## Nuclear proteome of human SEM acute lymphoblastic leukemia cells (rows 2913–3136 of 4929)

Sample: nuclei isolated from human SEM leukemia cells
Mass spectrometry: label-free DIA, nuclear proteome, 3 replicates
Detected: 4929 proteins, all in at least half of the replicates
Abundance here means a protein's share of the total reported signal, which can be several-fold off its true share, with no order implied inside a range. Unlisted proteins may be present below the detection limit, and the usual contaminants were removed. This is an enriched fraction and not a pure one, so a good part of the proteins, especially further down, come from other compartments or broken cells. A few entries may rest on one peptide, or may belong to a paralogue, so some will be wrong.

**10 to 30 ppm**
Aladin (AAAS) [Q9NRG9]
BRCA1-A complex subunit Abraxas 1 (ABRAXAS1) [Q6UWZ7]
Peroxisomal acyl-coenzyme A oxidase 1 (ACOX1) [Q15067]
Alpha-actinin-1 (ACTN1) [P12814]
Cytosolic carboxypeptidase 1 (AGTPBP1) [Q9UPW5]
Aldo-keto reductase family 1 member B1 (AKR1B1) [P15121]
Anaphase-promoting complex subunit 10 (ANAPC10) [Q9UM13]
Anaphase-promoting complex subunit 5 (ANAPC5) [Q9UJX4]
Ankyrin repeat domain-containing protein 11 (ANKRD11) [Q6UB99]
AP-1 complex subunit gamma-like 2 (AP1G2) [O75843]
DNA dC->dU-editing enzyme APOBEC-3B (APOBEC3B) [Q9UH17]
Rho GTPase-activating protein 5 (ARHGAP5) [Q13017]
Armadillo repeat-containing X-linked protein 3 (ARMCX3) [Q9UH62]
Histone chaperone ASF1B (ASF1B) [Q9NVP2]
V-type proton ATPase subunit H (ATP6V1H) [Q9UI12]
Lipid droplet-regulating VLDL assembly factor AUP1 (AUP1) [Q9Y679]
Aurora kinase A (AURKA) [O14965]
Bromo adjacent homology domain-containing 1 protein (BAHD1) [Q8TBE0]
BRD4-interacting chromatin-remodeling complex-associated protein-like (BICRAL) [Q6AI39]
Tyrosine-protein kinase Blk (BLK) [P51451]
Bleomycin hydrolase (BLMH) [Q13867]
Biogenesis of lysosome-related organelles complex 1 subunit 1 (BLOC1S1) [P78537]
BLOC-1-related complex subunit 6 (BORCS6) [Q96GS4]
Protein Njmu-R1 (C17orf75) [Q9HAS0]
Splicing factor Cactin (CACTIN) [Q8WUQ7]
Mitochondrial potassium channel (CCDC51) [Q96ER9]
Coiled-coil domain-containing protein 93 (CCDC93) [Q567U6]
Cyclin-L1 (CCNL1) [Q9UK58]
Cyclin-T2 (CCNT2) [O60583]
Protein CDV3 homolog (CDV3) [Q9UKY7]
Centrosomal protein of 44 kDa (CEP44) [Q9C0F1]
Mitochondrial intermembrane space import and assembly protein 40 (CHCHD4) [Q8N4Q1]
Chromodomain-helicase-DNA-binding protein 6 (CHD6) [Q8TD26]
Charged multivesicular body protein 1a (CHMP1A) [Q9HD42]
Calcineurin B homologous protein 1 (CHP1) [Q99653]
Chondroitin sulfate glucuronyltransferase (CHPF2) [Q9P2E5]
Collagen alpha-1(II) chain (COL2A1) [P02458]
COMM domain-containing protein 4 (COMMD4) [Q9H0A8]
Catechol O-methyltransferase (COMT) [P21964]
COP9 signalosome complex subunit 8 (COPS8) [Q99627]
Lanosterol 14-alpha demethylase (CYP51A1) [Q16850]
Dynactin subunit 5 (DCTN5) [Q9BTE1]
Deformed epidermal autoregulatory factor 1 homolog (DEAF1) [O75398]
Differentially expressed in FDCP 6 homolog (DEF6) [Q9H4E7]
Dehydrogenase/reductase SDR family member 7B (DHRS7B) [Q6IAN0]
Probable ATP-dependent RNA helicase DHX34 (DHX34) [Q14147]
Probable ATP-dependent RNA helicase DHX35 (DHX35) [Q9H5Z1]
Diablo IAP-binding mitochondrial protein (DIABLO) [Q9NR28]
DnaJ homolog subfamily B member 12 (DNAJB12) [Q9NXW2]
DnaJ homolog subfamily C member 1 (DNAJC1) [Q96KC8]
Enhancer of mRNA-decapping protein 3 (EDC3) [Q96F86]
Enhancer of mRNA-decapping protein 4 (EDC4) [Q6P2E9]
Zinc phosphodiesterase ELAC protein 2 (ELAC2) [Q9BQ52]
Cytosolic endo-beta-N-acetylglucosaminidase (ENGASE) [Q8NFI3]
Enhancer of polycomb homolog 2 (EPC2) [Q52LR7]
EPM2A-interacting protein 1 (EPM2AIP1) [Q7L775]
Exonuclease 3'-5' domain-containing protein 2 (EXD2) [Q9NVH0]
Protein FAM32A (FAM32A) [Q9Y421]
Protein FAM3C (FAM3C) [Q92520]
Protein FAM91A1 (FAM91A1) [Q658Y4]
FAST kinase domain-containing protein 3, mitochondrial (FASTKD3) [Q14CZ7]
F-box/LRR-repeat protein 6 (FBXL6) [Q8N531]
Fragile X messenger ribonucleoprotein 1 (FMR1) [Q06787]
Forkhead box protein O3 (FOXO3) [O43524]
Forkhead box protein P1 (FOXP1) [Q9H334]
FUN14 domain-containing protein 2 (FUNDC2) [Q9BWH2]
Alpha-(1,3)-fucosyltransferase 4 (FUT4) [P22083]
Gamma-aminobutyric acid receptor-associated protein-like 2 (GABARAPL2) [P60520]
DNA replication complex GINS protein PSF3 (GINS3) [Q9BRX5]
Glycerol kinase 2 (GK2) [Q14410]
Glutaredoxin-3 (GLRX3) [O76003]
Guanine nucleotide-binding protein subunit beta-4 (GNB4) [Q9HAV0]
Golgi membrane protein 1 (GOLM1) [Q8NBJ4]
Protein GOLM2 (GOLM2) [Q6P4E1]
Golgi SNAP receptor complex member 1 (GOSR1) [O95249]
G patch domain-containing protein 1 (GPATCH1) [Q9BRR8]
Genetic suppressor element 1 (GSE1) [Q14687]
HAUS augmin-like complex subunit 4 (HAUS4) [Q9H6D7]
HAUS augmin-like complex subunit 8 (HAUS8) [Q9BT25]
HCLS1-associated protein X-1 (HAX1) [O00165]
Holocytochrome c-type synthase (HCCS) [P53701]
Abasic site processing protein HMCES (HMCES) [Q96FZ2]
Hyaluronan mediated motility receptor (HMMR) [O75330]
Homeobox and leucine zipper protein Homez (HOMEZ) [Q8IX15]
Intercellular adhesion molecule 2 (ICAM2) [P13598]
Isocitrate dehydrogenase [NADP], mitochondrial (IDH2) [P48735]
Gamma-interferon-inducible lysosomal thiol reductase (IFI30) [P13284]
Inhibitor of growth protein 3 (ING3) [Q9NXR8]
Integrator complex subunit 8 (INTS8) [Q75QN2]
Interferon regulatory factor 1 (IRF1) [P10914]
Iron-sulfur cluster assembly 2 homolog, mitochondrial (ISCA2) [Q86U28]
IST1 homolog (IST1) [P53990]
Protein Jade-1 (JADE1) [Q6IE81]
Tyrosine-protein kinase JAK1 (JAK1) [P23458]
Histone acetyltransferase KAT6A (KAT6A) [Q92794]
Glutathione S-transferase LANCL1 (LANCL1) [O43813]
LIM domain-binding protein 1 (LDB1) [Q86U70]
LETM1 domain-containing protein 1 (LETMD1) [Q6P1Q0]
Galectin-3-binding protein (LGALS3BP) [Q08380]
Protein lin-37 homolog (LIN37) [Q96GY3]
Lon protease homolog, mitochondrial (LONP1) [P36776]
Leucine-rich repeat and calponin homology domain-containing protein 1 (LRCH1) [Q9Y2L9]
Leucine-rich repeat-containing protein 41 (LRRC41) [Q15345]
Leucine-rich repeat flightless-interacting protein 1 (LRRFIP1) [Q32MZ4]
Lysozyme C (LYZ) [P61626]
Endoplasmic reticulum mannosyl-oligosaccharide 1,2-alpha-mannosidase (MAN1B1) [Q9UKM7]
Mitogen-activated protein kinase 4 (MAPK4) [P31152]
MAU2 chromatid cohesion factor homolog (MAU2) [Q9Y6X3]
Mediator of RNA polymerase II transcription subunit 27 (MED27) [Q6P2C8]
RNA N(6)-adenosine-methyltransferase METTL16 (METTL16) [Q86W50]
rRNA N(6)-adenosine-methyltransferase METTL5 (METTL5) [Q9NRN9]
Calcium uptake protein 2, mitochondrial (MICU2) [Q8IYU8]
MIT domain-containing protein 1 (MITD1) [Q8WV92]
rRNA methyltransferase 1, mitochondrial (MRM1) [Q6IN84]
Large ribosomal subunit protein uL14m (MRPL14) [Q6P1L8]
Large ribosomal subunit protein mL51 (MRPL51) [Q4U2R6]
Small ribosomal subunit protein uS11m (MRPS11) [P82912]
Methylsterol monooxygenase 1 (MSMO1) [Q15800]
ATP synthase F(0) complex subunit a (MT-ATP6) [P00846]
Cytochrome b (MT-CYB) [P00156]
NADH-ubiquinone oxidoreductase chain 2 (MT-ND2) [P03891]
Myotubularin (MTM1) [Q13496]
Mitochondrial nucleoid-associated protein 1 (MTNAP1) [Q9BSJ5]
SOSS complex subunit B1 (NABP2) [Q9BQ15]
H/ACA ribonucleoprotein complex subunit 2 (NHP2) [Q9NX24]
Protein NipSnap homolog 3A (NIPSNAP3A) [Q9UFN0]
NK-tumor recognition protein (NKTR) [P30414]
Polynucleotide 5'-hydroxyl-kinase NOL9 (NOL9) [Q5SY16]
tRNA (cytosine(72)-C(5))-methyltransferase NSUN6 (NSUN6) [Q8TEA1]
U8 snoRNA-decapping enzyme (NUDT16) [Q96DE0]
Nuclear pore complex protein Nup205 (NUP205) [Q92621]
2'-5'-oligoadenylate synthase 3 (OAS3) [Q9Y6K5]
2-oxoglutarate dehydrogenase complex component E1 (OGDH) [Q02218]
Programmed cell death protein 7 (PDCD7) [Q8N8D1]
Prefoldin subunit 5 (PFDN5) [Q99471]
Polyhomeotic-like protein 3 (PHC3) [Q8NDX5]
GPI-anchor transamidase (PIGK) [Q92643]
Phosphatidylinositol 4,5-bisphosphate 3-kinase catalytic subunit gamma isoform (PIK3CG) [P48736]
Proteolipid protein 2 (PLP2) [Q04941]
Polyamine-modulated factor 1 (PMF1) [Q6P1K2]
Peroxiredoxin-5, mitochondrial (PRDX5) [P30044]
5'-AMP-activated protein kinase subunit gamma-1 (PRKAG1) [P54619]
Phosphoribosyl pyrophosphate synthase-associated protein 2 (PRPSAP2) [O60256]
Proteasome subunit alpha type-3 (PSMA3) [P25788]
26S proteasome regulatory subunit 7 (PSMC2) [P35998]
26S proteasome non-ATPase regulatory subunit 12 (PSMD12) [O00232]
Prostaglandin E synthase 3 (PTGES3) [Q15185]
Transcriptional regulator protein Pur-beta (PURB) [Q96QR8]
Ras-related protein Rab-1A (RAB1A) [P62820]
E3 SUMO-protein ligase RanBP2 (RANBP2) [P49792]
Regulatory factor X-associated protein (RFXAP) [O00287]
Large ribosomal subunit protein eL24 (RPL24) [P83731]
Large ribosomal subunit protein uL29 (RPL35) [P42766]
Ribonuclease P protein subunit p30 (RPP30) [P78346]
Ribosomal protein eS27-like (RPS27L) [Q71UM5]
Regulatory-associated protein of mTOR (RPTOR) [Q8N122]
Lysine-specific demethylase 9 (RSBN1) [Q5VWQ0]
Sacsin (SACS) [Q9NZJ4]
Protein SCO2 homolog, mitochondrial (SCO2) [O43819]
Protein transport protein Sec24A (SEC24A) [O95486]
Septin-8 (SEPTIN8) [Q92599]
SHC-transforming protein 1 (SHC1) [P29353]
SKIV2L
Mitochondrial thiamine pyrophosphate carrier (SLC25A19) [Q9HC21]
Mitochondrial carnitine/acylcarnitine carrier protein (SLC25A20) [O43772]
Mitochondrial outer membrane protein SLC25A46 (SLC25A46) [Q96AG3]
Zinc transporter 6 (SLC30A6) [Q6NXT4]
Smoothelin (SMTN) [P53814]
Sorting nexin-2 (SNX2) [O60749]
Sorting nexin-9 (SNX9) [Q9Y5X1]
Serine palmitoyltransferase 1 (SPTLC1) [O15269]
Single-stranded DNA-binding protein 2 (SSBP2) [P81877]
Serine/threonine-protein kinase 4 (STK4) [Q13043]
Striatin (STRN) [O43815]
Protein SGT1 homolog (SUGT1) [Q9Y2Z0]
Small VCP/p97-interacting protein (SVIP) [Q8NHG7]
Transforming acidic coiled-coil-containing protein 1 (TACC1) [O75410]
Transcription initiation factor TFIID subunit 1 (TAF1) [P21675]
TRPM8 channel-associated factor 1 (TCAF1) [Q9Y4C2]
Transforming growth factor beta-1 proprotein (TGFB1) [P01137]
Mitochondrial import inner membrane translocase subunit TIM44 (TIMM44) [O43615]
Transmembrane 9 superfamily member 1 (TM9SF1) [O15321]
Transmembrane 9 superfamily member 2 (TM9SF2) [Q99805]
Transmembrane protein 101 (TMEM101) [Q96IK0]
Thymosin beta-4 (TMSB4X) [P62328]
182 kDa tankyrase-1-binding protein (TNKS1BP1) [Q9C0C2]
Transportin-2 (TNPO2) [O14787]
Tumor protein D54 (TPD52L2) [O43399]
Activating signal cointegrator 1 (TRIP4) [Q15650]
tRNA (uracil-5-)-methyltransferase homolog A (TRMT2A) [Q8IZ69]
Tumor susceptibility gene 101 protein (TSG101) [Q99816]
Tetraspanin-14 (TSPAN14) [Q8NG11]
Tetratricopeptide repeat protein 19, mitochondrial (TTC19) [Q6DKK2]
TTC37
Tubulin beta-6 chain (TUBB6) [Q9BUF5]
Ubiquitin-associated domain-containing protein 2 (UBAC2) [Q8NBM4]
Ubiquitin-fold modifier-conjugating enzyme 1 (UFC1) [Q9Y3C8]
Ubiquitin-fold modifier 1 (UFM1) [P61960]
UDP-glucuronosyltransferase 3A2 (UGT3A2) [Q3SY77]
BRCA1-A complex subunit RAP80 (UIMC1) [Q96RL1]
Protein unc-93 homolog B1 (UNC93B1) [Q9H1C4]
Vesicle transport protein USE1 (USE1) [Q9NZ43]
Small subunit processome component 20 homolog (UTP20) [O75691]
Protein VAC14 homolog (VAC14) [Q08AM6]
Vacuolar protein sorting-associated protein 26B (VPS26B) [Q4G0F5]
Vacuolar protein sorting-associated protein 28 homolog (VPS28) [Q9UK41]
Vacuolar protein sorting-associated protein VTA1 homolog (VTA1) [Q9NP79]
Vesicle transport through interaction with t-SNAREs homolog 1B (VTI1B) [Q9UEU0]
WASH complex subunit 2C (WASHC2C) [Q9Y4E1]
WD repeat-containing protein 26 (WDR26) [Q9H7D7]
WD repeat-containing protein 37 (WDR37) [Q9Y2I8]
WD repeat domain-containing protein 83 (WDR83) [Q9BRX9]
Exportin-4 (XPO4) [Q9C0E2]
Zinc finger BED domain-containing protein 4 (ZBED4) [O75132]
Zinc finger C3H1 domain-containing protein (ZFC3H1) [O60293]
Zinc finger protein 64 (ZFP64) [Q9NTW7]
Zinc finger protein 131 (ZNF131) [P52739]
Zinc finger protein 280C (ZNF280C) [Q8ND82]
Zinc finger protein 280D (ZNF280D) [Q6N043]
Zinc finger protein 292 (ZNF292) [O60281]
Zinc finger protein 3 (ZNF3) [P17036]
Zinc finger protein 414 (ZNF414) [Q96IQ9]
Zinc finger protein 654 (ZNF654) [Q8IZM8]
Zinc finger protein 761 (ZNF761) [Q86XN6]